# Csta2 – 2010005H15Rik protein, Mus musculus [Q9D8D6]

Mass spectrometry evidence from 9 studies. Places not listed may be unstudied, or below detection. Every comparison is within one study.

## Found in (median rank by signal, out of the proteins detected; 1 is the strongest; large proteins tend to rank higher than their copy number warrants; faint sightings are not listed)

• Hoxb8-derived neutrophils | #42 of 3900 (1 study)
• synovial fluid cells | #840 of 3100 (1 study)
• Hoxb8-derived macrophages | #1400 of 5100 (2 studies, 300 to 2600)
• Th2 cells | #3300 of 7100 (1 study)
• IMG microglial cells | #3900 of 8100 (1 study)

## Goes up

• primary CD4+ T cells from mice transduced with an empty vector; CD3/CD28 activation for 48 h vs non-stimulated, empty vector: quantified only in Control 48 h (n=4)
• neutrophils differentiated from mouse Hoxb8 cells for 4 days vs mouse Hoxb8 cell-derived progenitors, before differentiation; day 4 neutrophils vs day 0 progenitors, control cells: quantified only in d4 control (n=3)
• immortalized adult-derived mouse microglial (IMG) cells; LPS (24 h) vs untreated, in wild type cells: 11-fold (n=3)

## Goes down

• primary CD4+ T cells from mice transduced with a Foxk1 vector vs primary CD4+ T cells from mice transduced with an empty vector; FOXK1 overexpression vs empty vector, both activated with CD3/CD28 for 48 h: 3.8-fold (n=4)
• Hoxb8-derived mouse macrophages; Borcs7 knockout vs vector control: 1.7-fold (n=8)
• immortalized adult-derived mouse microglial (IMG) cells; Kdm5b knockout pool vs wild type: 1.7-fold (n=3)
• liver of C57BL/6J mice; 4 weeks vs 1 week of age: quantified only in 1 week (n=10)
• oocyte-like cells (mini-oocytes) induced in culture from mouse embryonic stem cells vs fully grown oocytes collected from ovaries of mice; 4F mini-oocytes (day 21) vs in vivo fully grown oocytes: quantified only in In vivo oocytes (n=3)
• oocyte-like cells (mini-oocytes) induced in culture from mouse embryonic stem cells vs fully grown oocytes collected from ovaries of mice; 8F mini-oocytes (day 21) vs in vivo fully grown oocytes: quantified only in In vivo oocytes (n=3)
• spleen of C57BL/6J mice; 4 weeks vs 1 week of age: quantified only in 1 week (n=10)